== coaW Type II pantothenate kinase, Staphylococcus aureus ==

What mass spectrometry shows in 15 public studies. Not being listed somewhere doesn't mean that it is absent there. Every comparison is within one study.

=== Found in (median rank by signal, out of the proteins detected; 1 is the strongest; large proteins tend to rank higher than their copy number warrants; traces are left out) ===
cultured cells — #820 of 1500 (13 studies, middle half 740 to 860)

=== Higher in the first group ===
monensin-resistant mutant 2 vs susceptible parent strain — Staphylococcus aureus USA300 JE2 strains grown in Mueller-Hinton broth — 1.5x (n=2)
monensin-resistant mutant 3 vs susceptible parent strain — Staphylococcus aureus USA300 JE2 strains grown in Mueller-Hinton broth — 1.6x (n=2)
monensin-resistant mutant 4 vs susceptible parent strain — Staphylococcus aureus USA300 JE2 strains grown in Mueller-Hinton broth — 1.5x (n=2)

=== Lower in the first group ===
A549 cell infection environment vs TSB medium — ciprofloxacin-resistant Staphylococcus aureus (strain NCTC 8325 background) — 1.5x (n=3)
500 µM 2,2-dipyridyl (6 h) vs untreated — Staphylococcus aureus USA300 LAC wild-type cells grown in TSB — 1.8x (n=3)
6 µM L15 (5 h) vs DMSO — Staphylococcus aureus USA300 Lac (JE2) cells — 1.7x (n=4)
cefazolin (16 µg/mL) vs untreated — Staphylococcus aureus USA300 JE2 cultures in BHI broth — 1.7x (n=3)